PC 18:2_14:0

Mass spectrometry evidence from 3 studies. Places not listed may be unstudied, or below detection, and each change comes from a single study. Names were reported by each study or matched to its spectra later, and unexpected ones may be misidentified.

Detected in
- lung (Mus musculus) [1 study]
- lung (Mus musculus with Mycobacterium tuberculosis) [1 study]
- CD8+ T cells (Mus musculus) [1 study]

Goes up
- low vs high oleic acid diet, both with vehicle, in blood plasma of B16F10 melanoma-bearing C57BL/6 mice: 2.9× (n=6)
- 4 weeks after Mycobacterium tuberculosis infection vs uninfected, in lung of adult female BALB/c mice: 2× (n=6)
- 12 weeks after Mycobacterium tuberculosis infection vs uninfected, in lung of adult female BALB/c mice: 2.8× (n=5)

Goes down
- G6pd knockout vs G6pd control, in activated splenic naive CD8+ T cells from male C57BL/6J mice, cultured with anti-CD3, anti-CD28 and IL-2 for 24 h: 8.5× (n=3)